== Rattus norvegicus Carbonic anhydrase 3 (Ca3) ==

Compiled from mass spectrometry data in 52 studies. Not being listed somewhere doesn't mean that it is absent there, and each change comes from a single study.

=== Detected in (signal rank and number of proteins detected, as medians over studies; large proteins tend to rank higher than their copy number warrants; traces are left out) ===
* primary hepatocytes  rank 5 of 2200 (1 study)
* liver  rank 18 of 3000 (14 studies, middle half 8 to 41)
* muscle  rank 13 of 1400 (1 study)
* skeletal muscle  rank 26 of 2600 (2 studies, 8 to 44)
* plantaris muscle  rank 18 of 1100 (1 study)
* tibialis anterior muscle  rank 17 of 640 (1 study)
* gastrocnemius muscle  rank 15 of 400 (1 study)
* cochlea  rank 53 of 2000 (1 study)
* skin  rank 120 of 780 (1 study)
* thymus  rank 320 of 3800 (1 study)
* cerebrospinal fluid  rank 150 of 730 (2 studies, 88 to 220)
* ovary  rank 340 of 2400 (1 study)
* bronchoalveolar lavage fluid  rank 170 of 470 (1 study)
* colon  rank 380 of 1800 (1 study)
* lung  rank 780 of 7600 (2 studies, 500 to 1100)
* biotube graft  rank 480 of 1600 (1 study)
* submandibular gland  rank 950 of 4700 (1 study)
* kidney  rank 1300 of 7300 (3 studies, 500 to 1600)
* C6 cells  rank 570 of 1300 (1 study)
* cardiomyocytes  rank 1300 of 5500 (1 study)
* spinal cord  rank 1400 of 4900 (3 studies, 1300 to 3200)
* prostate  rank 1300 of 3900 (1 study)
* brain  rank 1400 of 3700 (4 studies, 85 to 3700)
* cardiac fibroblasts  rank 1200 of 2800 (1 study)
* trigeminal ganglion  rank 2000 of 4800 (1 study)
* astrocytes  rank 2300 of 3700 (1 study)
* atrial cardiomyocytes  rank 2600 of 4400 (1 study)
* heart  rank 2700 of 4400 (3 studies, 1300 to 3900)
* frontal cortex  rank 3600 of 6700 (1 study)
* hippocampus  rank 3900 of 7700 (2 studies, 2400 to 5300)
* neurointermediate lobe of pituitary  rank 4700 of 7800 (1 study)

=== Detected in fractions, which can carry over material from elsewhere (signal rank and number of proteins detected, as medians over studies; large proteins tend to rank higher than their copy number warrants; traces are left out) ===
* primary hepatocytes, culture medium  rank 5 of 720 (1 study)
* liver, microsomes  rank 130 of 5400 (1 study)

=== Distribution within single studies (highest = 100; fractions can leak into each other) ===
* skeletal muscle 100, liver 48, testis 3, lung 1, down to spleen 1
* skeletal muscle 100, testis 2, lung 1
* microvascular fragment spheroids 100, angiotumoroids 19

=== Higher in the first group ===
* angiotumoroids of primary rat breast tumor cells co-cultured with adipose-derived microvascular fragments in low-attachment culture vs spheroids of primary rat breast tumor cells grown in low-attachment culture; angiotumoroid (tumor cells plus microvascular fragments) vs tumor cell spheroid: quantified only in Angiotumoroid (n=4)
* colonic epithelial cells isolated from male Wistar Munich rats; bile acid diet (1% w/w, 10 days) vs control diet: 1.4× (n=5)
* membrane-enriched fraction of rat L6 myoblast cell line differentiated into myotubes; 1 day of differentiation vs undifferentiated myoblasts: 1.6× (n=3)
* membrane-enriched fraction of rat L6 myoblast cell line differentiated into myotubes; 3 days of differentiation vs undifferentiated myoblasts: 2.1× (n=3)
* membrane-enriched fraction of rat L6 myoblast cell line differentiated into myotubes; 7-day myotubes vs undifferentiated myoblasts: 8.2× (n=3)

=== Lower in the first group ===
* angiotumoroids of primary rat breast tumor cells co-cultured with adipose-derived microvascular fragments in low-attachment culture vs spheroids of rat adipose-derived microvascular fragments grown in low-attachment culture; angiotumoroid (tumor cells plus microvascular fragments) vs microvascular fragment spheroid: 4.9× (n=4)
* liver of adult male Sprague-Dawley rats fed a standard diet; high-dose disulfiram vs control diet: 2.1× (n=8)
* liver of rats; ZSF1 obese HFpEF vs WKY control: 2.7× (n=5)

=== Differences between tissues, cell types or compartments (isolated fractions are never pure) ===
* Rattus norvegicus; brain vs liver: 120× lower (n=3)
* Rattus norvegicus; cardiac fibroblasts vs cardiomyocytes: 10× higher (n=3)
* Rattus norvegicus; kidney vs lung: 3.3× lower (n=8, technical repeats)
* Rattus norvegicus; kidney vs liver: 42× lower (n=3)
* Rattus norvegicus; liver vs brain: 380× higher (n=8, technical repeats)
* Rattus norvegicus; skeletal muscle vs liver, both fresh frozen: 48× higher (n=4)
* Rattus norvegicus; skeletal muscle vs heart: 460× higher (n=8, technical repeats)